Title: NUP98A, Nuclear pore complex protein NUP98A in Arabidopsis thaliana

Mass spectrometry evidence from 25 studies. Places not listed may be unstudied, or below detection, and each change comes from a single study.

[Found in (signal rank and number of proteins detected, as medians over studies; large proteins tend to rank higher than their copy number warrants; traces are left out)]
- cultured cells | #2300 of 5100 (2 studies, 2200 to 2300)
- mature pollen | #2000 of 3700 (1 study)
- seed | #2900 of 7800 (1 study)
- whole plant | #2900 of 7300 (2 studies, 2800 to 3000)
- leaf | #2000 of 3600 (2 studies)
- cell suspension culture | #2500 of 4800 (1 study)
- shoot | #2300 of 3700 (1 study)
- leaf epidermis | #2300 of 3700 (1 study)
- seedling | #3000 of 5400 (8 studies, middle half 2500 to 3800)
- root | #3400 of 5700 (4 studies, 2200 to 4300)

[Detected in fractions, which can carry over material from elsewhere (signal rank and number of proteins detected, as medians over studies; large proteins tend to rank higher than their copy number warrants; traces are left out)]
- leaf nuclei, nuclear extract | #200 of 1600 (1 study)
- root, plasma membrane | #750 of 4800 (1 study)

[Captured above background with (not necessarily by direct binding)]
- PNET1-TurboID pull-down vs wild type — streptavidin pull-downs of biotinylated proteins from 4-day-old Arabidopsis thaliana seedlings — quantified only in PNET1-TurboID (n=2)